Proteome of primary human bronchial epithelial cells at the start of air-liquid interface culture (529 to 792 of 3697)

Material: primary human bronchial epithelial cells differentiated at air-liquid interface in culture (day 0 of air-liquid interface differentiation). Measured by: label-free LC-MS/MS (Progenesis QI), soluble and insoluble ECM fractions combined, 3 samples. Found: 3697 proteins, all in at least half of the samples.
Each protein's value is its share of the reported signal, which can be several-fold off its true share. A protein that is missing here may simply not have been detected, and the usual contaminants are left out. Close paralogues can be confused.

| Rank | Gene | Accession | Name | Abundance (%) |
| --- | --- | --- | --- | --- |
| 529 | SRI | P30626 | Sorcin | 0.023 |
| 530 | FBL/FBLL1 | P22087 | rRNA 2'-O-methyltransferase fibrillarin | 0.023 |
| 531 | SSBP1 | Q04837 | Single-stranded DNA-binding protein, mitochondrial | 0.022 |
| 532 | FAM83H | Q6ZRV2 | Protein FAM83H | 0.022 |
| 533 | SERPINH1 | P50454 | Serpin H1 | 0.022 |
| 534 | PPP2R1A/PPP2R1B | P30153 | Serine/threonine-protein phosphatase 2A 65 kDa regulatory subunit A alpha isoform | 0.022 |
| 535 | EIF3D | O15371 | Eukaryotic translation initiation factor 3 subunit D | 0.022 |
| 536 | NUCB2 | P80303 | Nucleobindin-2 | 0.022 |
| 537 | STRAP | Q9Y3F4 | Serine-threonine kinase receptor-associated protein | 0.022 |
| 538 | AKR1A1/AKR1E2 | P14550 | Aldo-keto reductase family 1 member A1 | 0.022 |
| 539 | WARS1 | P23381 | Tryptophan--tRNA ligase, cytoplasmic | 0.022 |
| 540 | NUMA1/TRIM49B/VAMP5 | Q14980 | Nuclear mitotic apparatus protein 1 | 0.022 |
| 541 | TOMM40 | O96008 | Mitochondrial import receptor subunit TOM40 homolog | 0.022 |
| 542 | CACYBP | Q9HB71 | Calcyclin-binding protein | 0.022 |
| 543 | VARS1 | P26640 | Valine--tRNA ligase | 0.022 |
| 544 | AHCYL1/AHCYL2 | O43865 | S-adenosylhomocysteine hydrolase-like protein 1 | 0.022 |
| 545 | ARF3 | P61204 | ADP-ribosylation factor 3 | 0.022 |
| 546 | RPS25 | P62851 | Small ribosomal subunit protein eS25 | 0.022 |
| 547 | ACOT7 | O00154 | Cytosolic acyl coenzyme A thioester hydrolase | 0.022 |
| 548 | DECR1 | Q16698 | 2,4-dienoyl-CoA reductase [(3E)-enoyl-CoA-producing], mitochondrial | 0.021 |
| 549 | GSTK1 | Q9Y2Q3 | Glutathione S-transferase kappa 1 | 0.021 |
| 550 | BMS1 | Q14692 | Ribosome biogenesis protein BMS1 homolog | 0.021 |
| 551 | FCGBP | Q9Y6R7 | IgGFc-binding protein | 0.021 |
| 552 | GCN1 | Q92616 | Stalled ribosome sensor GCN1 | 0.021 |
| 553 | PRMT1/PRMT8 | Q99873 | Protein arginine N-methyltransferase 1 | 0.021 |
| 554 | DDX39B | Q13838 | Spliceosome RNA helicase DDX39B | 0.021 |
| 555 | POLR2G | P62487 | DNA-directed RNA polymerase II subunit RPB7 | 0.021 |
| 556 | PRXL2A | Q9BRX8 | Peroxiredoxin-like 2A | 0.021 |
| 557 | COPG1 | Q9Y678 | Coatomer subunit gamma-1 | 0.021 |
| 558 | ASAH1 | Q13510 | Acid ceramidase | 0.021 |
| 559 | KIF5B/KIF5C/KIF5A | P33176 | Kinesin-1 heavy chain | 0.021 |
| 560 | TNC | P24821 | Tenascin | 0.021 |
| 561 | PSMB2 | P49721 | Proteasome subunit beta type-2 | 0.021 |
| 562 | CALU | O43852 | Calumenin | 0.021 |
| 563 | RAB2A | P61019 | Ras-related protein Rab-2A | 0.021 |
| 564 | SCP2 | P22307 | Sterol carrier protein 2 | 0.021 |
| 565 | SLC16A3 | O15427 | Monocarboxylate transporter 4 | 0.021 |
| 566 | SRSF3 | P84103 | Serine/arginine-rich splicing factor 3 | 0.021 |
| 567 | PDHA1/PDHA2 | P08559 | Pyruvate dehydrogenase E1 component subunit alpha, somatic form, mitochondrial | 0.02 |
| 568 | NUDC | Q9Y266 | Nuclear migration protein nudC | 0.02 |
| 569 | P4HA1 | P13674 | Prolyl 4-hydroxylase subunit alpha-1 | 0.02 |
| 570 | CYP51A1 | Q16850 | Lanosterol 14-alpha demethylase | 0.02 |
| 571 | RPL36 | Q9Y3U8 | Large ribosomal subunit protein eL36 | 0.02 |
| 572 | IDH2 | P48735 | Isocitrate dehydrogenase [NADP], mitochondrial | 0.02 |
| 573 | MAOA/ARHGAP22 | P21397 | Amine oxidase [flavin-containing] A | 0.02 |
| 574 | KTN1 | Q86UP2 | Kinectin | 0.02 |
| 575 | RUVBL1 | Q9Y265 | RuvB-like 1 | 0.02 |
| 576 | FAM3C | Q92520 | Protein FAM3C | 0.02 |
| 577 | STOML2 | Q9UJZ1 | Stomatin-like protein 2, mitochondrial | 0.02 |
| 578 | RPS21 | P63220 | Small ribosomal subunit protein eS21 | 0.02 |
| 579 | SEC61A1/SEC61A2/GRIN2C | P61619 | Protein transport protein Sec61 subunit alpha isoform 1 | 0.02 |
| 580 | H2AZ1 | P0C0S5 | Histone H2A.Z | 0.02 |
| 581 | EIF2S1 | P05198 | Eukaryotic translation initiation factor 2 subunit 1 | 0.02 |
| 582 | DPP3 | Q9NY33 | Dipeptidyl peptidase 3 | 0.02 |
| 583 | POLD1 | P28340 | DNA polymerase delta catalytic subunit | 0.02 |
| 584 | RRS1 | Q15050 | Ribosome biogenesis regulatory protein homolog | 0.02 |
| 585 | NQO1 | P15559 | NAD(P)H dehydrogenase [quinone] 1 | 0.02 |
| 586 | G6PD | P11413 | Glucose-6-phosphate 1-dehydrogenase | 0.02 |
| 587 | TMT1A | Q9H8H3 | Thiol S-methyltransferase TMT1A | 0.02 |
| 588 | ERH | P84090 | Enhancer of rudimentary homolog | 0.02 |
| 589 | TOMM22 | Q9NS69 | Mitochondrial import receptor subunit TOM22 homolog | 0.02 |
| 590 | RAB6A/RAB6B | P20340 | Ras-related protein Rab-6A | 0.02 |
| 591 | VAPA | Q9P0L0 | Vesicle-associated membrane protein-associated protein A | 0.02 |
| 592 | DYNC1I2 | Q13409 | Cytoplasmic dynein 1 intermediate chain 2 | 0.02 |
| 593 | POR | P16435 | NADPH--cytochrome P450 reductase | 0.019 |
| 594 | TSPO | P30536 | Translocator protein | 0.019 |
| 595 | EIF3L | Q9Y262 | Eukaryotic translation initiation factor 3 subunit L | 0.019 |
| 596 | TM9SF2 | Q99805 | Transmembrane 9 superfamily member 2 | 0.019 |
| 597 | NHERF1 | O14745 | Na(+)/H(+) exchange regulatory cofactor NHE-RF1 | 0.019 |
| 598 | LGALS3 | P17931 | Galectin-3 | 0.019 |
| 599 | ALDH4A1 | P30038 | Delta-1-pyrroline-5-carboxylate dehydrogenase, mitochondrial | 0.019 |
| 600 | COX7A2 | P14406 | Cytochrome c oxidase subunit 7A2, mitochondrial | 0.019 |
| 601 | RALY | Q9UKM9 | RNA-binding protein Raly | 0.019 |
| 602 | ANP32A/ANP32CP/ANP32D | P39687 | Acidic leucine-rich nuclear phosphoprotein 32 family member A | 0.019 |
| 603 | NELFA | Q9H3P2 | Negative elongation factor A | 0.019 |
| 604 | ERP44 | Q9BS26 | Endoplasmic reticulum resident protein 44 | 0.019 |
| 605 | PSMD11 | O00231 | 26S proteasome non-ATPase regulatory subunit 11 | 0.019 |
| 606 | RTCB | Q9Y3I0 | RNA-splicing ligase RtcB homolog | 0.019 |
| 607 | ALDH3A2 | P51648 | Aldehyde dehydrogenase family 3 member A2 | 0.019 |
| 608 | CYB5R1 | Q9UHQ9 | NADH-cytochrome b5 reductase 1 | 0.019 |
| 609 | RARS1/TMC7 | P54136 | Arginine--tRNA ligase, cytoplasmic | 0.019 |
| 610 | PGM2 | Q96G03 | Phosphopentomutase | 0.019 |
| 611 | CYB5B | O43169 | Cytochrome b5 type B | 0.019 |
| 612 | SF3B3 | Q15393 | Splicing factor 3B subunit 3 | 0.019 |
| 613 | CHCHD3 | Q9NX63 | MICOS complex subunit MIC19 | 0.018 |
| 614 | STOM | P27105 | Stomatin | 0.018 |
| 615 | UQCRB | P14927 | Cytochrome b-c1 complex subunit 7 | 0.018 |
| 616 | CMPK1 | P30085 | UMP-CMP kinase | 0.018 |
| 617 | SDC1 | P18827 | Syndecan-1 | 0.018 |
| 618 | KARS1 | Q15046 | Lysine--tRNA ligase | 0.018 |
| 619 | AIMP1 | Q12904 | Aminoacyl tRNA synthase complex-interacting multifunctional protein 1 | 0.018 |
| 620 | THBS1 | P07996 | Thrombospondin-1 | 0.018 |
| 621 | SET/SETSIP | Q01105 | Protein SET | 0.018 |
| 622 | HNRNPF | P52597 | Heterogeneous nuclear ribonucleoprotein F | 0.018 |
| 623 | ATL3 | Q6DD88 | Atlastin-3 | 0.018 |
| 624 | MYH14 | Q7Z406 | Myosin-14 | 0.018 |
| 625 | ETHE1 | O95571 | Persulfide dioxygenase ETHE1, mitochondrial | 0.018 |
| 626 | BTF3 | P20290 | Transcription factor BTF3 | 0.018 |
| 627 | ITGA2 | P17301 | Integrin alpha-2 | 0.018 |
| 628 | RPS15A | P62244 | Small ribosomal subunit protein uS8 | 0.018 |
| 629 | DSG3 | P32926 | Desmoglein-3 | 0.018 |
| 630 | LASP1 | Q14847 | LIM and SH3 domain protein 1 | 0.018 |
| 631 | GNB1 | P62873 | Guanine nucleotide-binding protein G(I)/G(S)/G(T) subunit beta-1 | 0.018 |
| 632 | FAM120A/FAM120A2P | Q9NZB2 | Constitutive coactivator of PPAR-gamma-like protein 1 | 0.017 |
| 633 | NOP58 | Q9Y2X3 | Nucleolar protein 58 | 0.017 |
| 634 | PPA2 | Q9H2U2 | Inorganic pyrophosphatase 2, mitochondrial | 0.017 |
| 635 | SAMM50 | Q9Y512 | Sorting and assembly machinery component 50 homolog | 0.017 |
| 636 | YBX3 | P16989 | Y-box-binding protein 3 | 0.017 |
| 637 | TUBA4A | P68366 | Tubulin alpha-4A chain | 0.017 |
| 638 | GNAI2 | P04899 | Guanine nucleotide-binding protein G(i) subunit alpha-2 | 0.017 |
| 639 | ARPC5 | O15511 | Actin-related protein 2/3 complex subunit 5 | 0.017 |
| 640 | GNB2/GNB3 | P62879 | Guanine nucleotide-binding protein G(I)/G(S)/G(T) subunit beta-2 | 0.017 |
| 641 | SLC25A1 | P53007 | Tricarboxylate transport protein, mitochondrial | 0.017 |
| 642 | EFTUD2/CCDC180 | Q15029 | 116 kDa U5 small nuclear ribonucleoprotein component | 0.017 |
| 643 | DDB1 | Q16531 | DNA damage-binding protein 1 | 0.017 |
| 644 | PSMD2/ITGAM | Q13200 | 26S proteasome non-ATPase regulatory subunit 2 | 0.017 |
| 645 | ELAVL1/ELAVL4 | Q15717 | ELAV-like protein 1 | 0.016 |
| 646 | TOP1/TOP1MT | P11387 | DNA topoisomerase 1 | 0.016 |
| 647 | MDM1 | Q8TC05 | Nuclear protein MDM1 | 0.016 |
| 648 | UGDH | O60701 | UDP-glucose 6-dehydrogenase | 0.016 |
| 649 | CYFIP1/CYFIP2 | Q7L576 | Cytoplasmic FMR1-interacting protein 1 | 0.016 |
| 650 | GDF15 | Q99988 | Growth/differentiation factor 15 | 0.016 |
| 651 | PSMB5 | P28074 | Proteasome subunit beta type-5 | 0.016 |
| 652 | VAPB | O95292 | Vesicle-associated membrane protein-associated protein B/C | 0.016 |
| 653 | TXNDC5 | Q8NBS9 | Thioredoxin domain-containing protein 5 | 0.016 |
| 654 | SLIRP | Q9GZT3 | SRA stem-loop-interacting RNA-binding protein, mitochondrial | 0.016 |
| 655 | SCEL | O95171 | Sciellin | 0.016 |
| 656 | PSMD3 | O43242 | 26S proteasome non-ATPase regulatory subunit 3 | 0.016 |
| 657 | TECR | Q9NZ01 | Very-long-chain enoyl-CoA reductase | 0.016 |
| 658 | CSNK2A2 | P19784 | Casein kinase II subunit alpha' | 0.016 |
| 659 | CLTB | P09497 | Clathrin light chain B | 0.016 |
| 660 | SEPTIN2 | Q15019 | Septin-2 | 0.016 |
| 661 | COX5B | P10606 | Cytochrome c oxidase subunit 5B, mitochondrial | 0.016 |
| 662 | COMT | P21964 | Catechol O-methyltransferase | 0.016 |
| 663 | MARS1 | P56192 | Methionine--tRNA ligase, cytoplasmic | 0.016 |
| 664 | MAPRE1 | Q15691 | Microtubule-associated protein RP/EB family member 1 | 0.016 |
| 665 | SNRPD2 | P62316 | Small nuclear ribonucleoprotein Sm D2 | 0.016 |
| 666 | ACAT1 | P24752 | Acetyl-CoA acetyltransferase, mitochondrial | 0.016 |
| 667 | ABCD3/GEN1 | P28288 | ATP-binding cassette sub-family D member 3 | 0.016 |
| 668 | LAP3 | P28838 | Cytosol aminopeptidase | 0.016 |
| 669 | HMGA1 | P17096 | High mobility group protein HMG-I/HMG-Y | 0.016 |
| 670 | PSMD6 | Q15008 | 26S proteasome non-ATPase regulatory subunit 6 | 0.016 |
| 671 | B4GALT4 | O60513 | Beta-1,4-galactosyltransferase 4 | 0.015 |
| 672 | NACA | E9PAV3 | Nascent polypeptide-associated complex subunit alpha, muscle-specific form | 0.015 |
| 673 | ESYT1 | Q9BSJ8 | Extended synaptotagmin-1 | 0.015 |
| 674 | TST/PNMA2 | Q16762 | Thiosulfate sulfurtransferase | 0.015 |
| 675 | TARS1 | P26639 | Threonine--tRNA ligase 1, cytoplasmic | 0.015 |
| 676 | CORO1C | Q9ULV4 | Coronin-1C | 0.015 |
| 677 | SON | P18583 | Protein SON | 0.015 |
| 678 | ANXA8L1 | Q5VT79 | Annexin A8-like protein 1 | 0.015 |
| 679 | CBX3 | Q13185 | Chromobox protein homolog 3 | 0.015 |
| 680 | PSMC3 | P17980 | 26S proteasome regulatory subunit 6A | 0.015 |
| 681 | HM13 | Q8TCT9 | Signal peptide peptidase | 0.015 |
| 682 | S100A13 | Q99584 | Protein S100-A13 | 0.015 |
| 683 | RPL38 | P63173 | Large ribosomal subunit protein eL38 | 0.015 |
| 684 | TMEM43 | Q9BTV4 | Transmembrane protein 43 | 0.015 |
| 685 | DDX46 | Q7L014 | Probable ATP-dependent RNA helicase DDX46 | 0.015 |
| 686 | ECH1 | Q13011 | Delta(3,5)-Delta(2,4)-dienoyl-CoA isomerase, mitochondrial | 0.015 |
| 687 | MYO1C/MYO1H | O00159 | Unconventional myosin-Ic | 0.015 |
| 688 | SLPI | P03973 | Antileukoproteinase | 0.015 |
| 689 | NUP50 | Q9UKX7 | Nuclear pore complex protein Nup50 | 0.015 |
| 690 | RPL35 | P42766 | Large ribosomal subunit protein uL29 | 0.015 |
| 691 | SNRNP200 | O75643 | U5 small nuclear ribonucleoprotein 200 kDa helicase | 0.015 |
| 692 | FDXR | P22570 | NADPH:adrenodoxin oxidoreductase, mitochondrial | 0.015 |
| 693 | MRPL12 | P52815 | Large ribosomal subunit protein bL12m | 0.015 |
| 694 | SDHB | P21912 | Succinate dehydrogenase [ubiquinone] iron-sulfur subunit, mitochondrial | 0.015 |
| 695 | RAB5C/DIRAS1 | P51148 | Ras-related protein Rab-5C | 0.015 |
| 696 | SLC25A5/SLC25A31 | P05141 | ADP/ATP translocase 2 | 0.015 |
| 697 | NFIA/NFIC | Q12857 | Nuclear factor 1 A-type | 0.015 |
| 698 | LARS1 | Q9P2J5 | Leucine--tRNA ligase, cytoplasmic | 0.015 |
| 699 | SARS1 | P49591 | Serine--tRNA ligase, cytoplasmic | 0.015 |
| 700 | RANBP2/RGPD3/RGPD8/… | P49792 | E3 SUMO-protein ligase RanBP2 | 0.015 |
| 701 | AHSA1 | O95433 | Activator of 90 kDa heat shock protein ATPase homolog 1 | 0.015 |
| 702 | HINT1 | P49773 | Adenosine 5'-monophosphoramidase HINT1 | 0.015 |
| 703 | HMGCS1 | Q01581 | Hydroxymethylglutaryl-CoA synthase, cytoplasmic | 0.015 |
| 704 | IDH3A | P50213 | Isocitrate dehydrogenase [NAD] subunit alpha, mitochondrial | 0.014 |
| 705 | LGALS3BP | Q08380 | Galectin-3-binding protein | 0.014 |
| 706 | IST1 | P53990 | IST1 homolog | 0.014 |
| 707 | EPS8L2 | Q9H6S3 | Epidermal growth factor receptor kinase substrate 8-like protein 2 | 0.014 |
| 708 | SNRPD3 | P62318 | Small nuclear ribonucleoprotein Sm D3 | 0.014 |
| 709 | KHSRP | Q92945 | Far upstream element-binding protein 2 | 0.014 |
| 710 | DPY19L3 | Q6ZPD9 | Protein C-mannosyl-transferase DPY19L3 | 0.014 |
| 711 | DLST | P36957 | Dihydrolipoyllysine-residue succinyltransferase component of 2-oxoglutarate dehydrogenase complex, mitochondrial | 0.014 |
| 712 | BZW1 | Q7L1Q6 | eIF5-mimic protein 2 | 0.014 |
| 713 | PSMA3 | P25788 | Proteasome subunit alpha type-3 | 0.014 |
| 714 | MTPN | P58546 | Myotrophin | 0.014 |
| 715 | GNAI3/GNAT3/GNAL | P08754 | Guanine nucleotide-binding protein G(i) subunit alpha-3 | 0.014 |
| 716 | ATP5PO | P48047 | ATP synthase peripheral stalk subunit OSCP, mitochondrial | 0.014 |
| 717 | PSMC4 | P43686 | 26S proteasome regulatory subunit 6B | 0.014 |
| 718 | RPS15 | P62841 | Small ribosomal subunit protein uS19 | 0.014 |
| 719 | SAMHD1 | Q9Y3Z3 | Deoxynucleoside triphosphate triphosphohydrolase SAMHD1 | 0.014 |
| 720 | XPO1 | O14980 | Exportin-1 | 0.014 |
| 721 | ATP6V1B2 | P21281 | V-type proton ATPase subunit B, brain isoform | 0.014 |
| 722 | ITGAV | P06756 | Integrin alpha-V | 0.014 |
| 723 | PUF60 | Q9UHX1 | Poly(U)-binding-splicing factor PUF60 | 0.014 |
| 724 | RAE1 | P78406 | mRNA export factor RAE1 | 0.014 |
| 725 | ETF1 | P62495 | Eukaryotic peptide chain release factor subunit 1 | 0.014 |
| 726 | MTCH2 | Q9Y6C9 | Mitochondrial carrier homolog 2 | 0.014 |
| 727 | PSME4 | Q14997 | Proteasome activator complex subunit 4 | 0.014 |
| 728 | NSDHL | Q15738 | Sterol-4-alpha-carboxylate 3-dehydrogenase, decarboxylating | 0.013 |
| 729 | SRP9 | P49458 | Signal recognition particle 9 kDa protein | 0.013 |
| 730 | GSPT1/GSPT2 | P15170 | Eukaryotic peptide chain release factor GTP-binding subunit ERF3A | 0.013 |
| 731 | LMO7 | Q8WWI1 | LIM domain only protein 7 | 0.013 |
| 732 | ARPC5L | Q9BPX5 | Actin-related protein 2/3 complex subunit 5-like protein | 0.013 |
| 733 | PCMT1 | P22061 | Protein-L-isoaspartate(D-aspartate) O-methyltransferase | 0.013 |
| 734 | MYO6 | Q9UM54 | Unconventional myosin-VI | 0.013 |
| 735 | HMGB3 | O15347 | High mobility group protein B3 | 0.013 |
| 736 | CDC37 | Q16543 | Hsp90 co-chaperone Cdc37 | 0.013 |
| 737 | TXNDC17 | Q9BRA2 | Thioredoxin domain-containing protein 17 | 0.013 |
| 738 | ERLIN2 | O94905 | Erlin-2 | 0.013 |
| 739 | EHD1 | Q9H4M9 | EH domain-containing protein 1 | 0.013 |
| 740 | MTDH | Q86UE4 | Protein LYRIC | 0.013 |
| 741 | ZYX | Q15942 | Zyxin | 0.013 |
| 742 | PSMD7 | P51665 | 26S proteasome non-ATPase regulatory subunit 7 | 0.013 |
| 743 | HP1BP3 | Q5SSJ5 | Heterochromatin protein 1-binding protein 3 | 0.013 |
| 744 | HNRNPDL | O14979 | Heterogeneous nuclear ribonucleoprotein D-like | 0.013 |
| 745 | IPO5 | O00410 | Importin-5 | 0.013 |
| 746 | SMARCE1 | Q969G3 | SWI/SNF-related matrix-associated actin-dependent regulator of chromatin subfamily E member 1 | 0.013 |
| 747 | STT3A | P46977 | Dolichyl-diphosphooligosaccharide--protein glycosyltransferase subunit STT3A | 0.013 |
| 748 | MCCC1 | Q96RQ3 | Methylcrotonoyl-CoA carboxylase subunit alpha, mitochondrial | 0.013 |
| 749 | QARS1 | P47897 | Glutamine--tRNA ligase | 0.013 |
| 750 | ALDH9A1 | P49189 | 4-trimethylaminobutyraldehyde dehydrogenase | 0.013 |
| 751 | VAMP3/VAMP2/VAMP1 | Q15836 | Vesicle-associated membrane protein 3 | 0.013 |
| 752 | CXCL17 | Q6UXB2 | C-X-C motif chemokine 17 | 0.013 |
| 753 | FAM162A | Q96A26 | Protein FAM162A | 0.013 |
| 754 | SLK | Q9H2G2 | STE20-like serine/threonine-protein kinase | 0.013 |
| 755 | SEC22B | O75396 | Vesicle-trafficking protein SEC22b | 0.013 |
| 756 | NDUFS3 | O75489 | NADH dehydrogenase [ubiquinone] iron-sulfur protein 3, mitochondrial | 0.013 |
| 757 | DBN1 | Q16643 | Drebrin | 0.013 |
| 758 | TM9SF3 | Q9HD45 | Transmembrane 9 superfamily member 3 | 0.013 |
| 759 | PSMC5 | P62195 | 26S proteasome regulatory subunit 8 | 0.013 |
| 760 | GCLC | P48506 | Glutamate--cysteine ligase catalytic subunit | 0.013 |
| 761 | HK2/HK3 | P52789 | Hexokinase-2 | 0.013 |
| 762 | PHGDH | O43175 | D-3-phosphoglycerate dehydrogenase | 0.013 |
| 763 | POLR1C | O15160 | DNA-directed RNA polymerases I and III subunit RPAC1 | 0.013 |
| 764 | PKP1 | Q13835 | Plakophilin-1 | 0.013 |
| 765 | GORASP2 | Q9H8Y8 | Golgi reassembly-stacking protein 2 | 0.013 |
| 766 | NUP155 | O75694 | Nuclear pore complex protein Nup155 | 0.012 |
| 767 | TTLL12 | Q14166 | Tubulin--tyrosine ligase-like protein 12 | 0.012 |
| 768 | AKR1C2 | P52895 | Aldo-keto reductase family 1 member C2 | 0.012 |
| 769 | PSMC6 | P62333 | 26S proteasome regulatory subunit 10B | 0.012 |
| 770 | NANS | Q9NR45 | N-acetylneuraminate-9-phosphate synthase | 0.012 |
| 771 | AGL | P35573 | Glycogen debranching enzyme | 0.012 |
| 772 | DYNC2H1/SFRP1 | Q8NCM8 | Cytoplasmic dynein 2 heavy chain 1 | 0.012 |
| 773 | PKP2 | Q99959 | Plakophilin-2 | 0.012 |
| 774 | ALYREF | Q86V81 | THO complex subunit 4 | 0.012 |
| 775 | HNRNPD | Q14103 | Heterogeneous nuclear ribonucleoprotein D0 | 0.012 |
| 776 | RAB3D/RAB3A/RAB3B | O95716 | Ras-related protein Rab-3D | 0.012 |
| 777 | PARP1/MMP15 | P09874 | Poly [ADP-ribose] polymerase 1 | 0.012 |
| 778 | RBM14 | Q96PK6 | RNA-binding protein 14 | 0.012 |
| 779 | ERGIC1/RHBDF1 | Q969X5 | Endoplasmic reticulum-Golgi intermediate compartment protein 1 | 0.012 |
| 780 | PSMB4 | P28070 | Proteasome subunit beta type-4 | 0.012 |
| 781 | TUBB6 | Q9BUF5 | Tubulin beta-6 chain | 0.012 |
| 782 | NOP2/KERA | P46087 | 28S rRNA (cytosine(4447)-C(5))-methyltransferase | 0.012 |
| 783 | SNRNP70 | P08621 | U1 small nuclear ribonucleoprotein 70 kDa | 0.012 |
| 784 | NDUFV1 | P49821 | NADH dehydrogenase [ubiquinone] flavoprotein 1, mitochondrial | 0.012 |
| 785 | GFPT1/GALNT12 | Q06210 | Glutamine--fructose-6-phosphate aminotransferase [isomerizing] 1 | 0.012 |
| 786 | VILL | O15195 | Villin-like protein | 0.012 |
| 787 | TMEM165 | Q9HC07 | Putative divalent cation/proton antiporter TMEM165 | 0.012 |
| 788 | GLG1 | Q92896 | Golgi apparatus protein 1 | 0.012 |
| 789 | VPS26A | O75436 | Vacuolar protein sorting-associated protein 26A | 0.012 |
| 790 | SEC31A | O94979 | Protein transport protein Sec31A | 0.012 |
| 791 | RCN2 | Q14257 | Reticulocalbin-2 | 0.012 |
| 792 | PAFAH1B1 | P43034 | Platelet-activating factor acetylhydrolase IB subunit beta | 0.012 |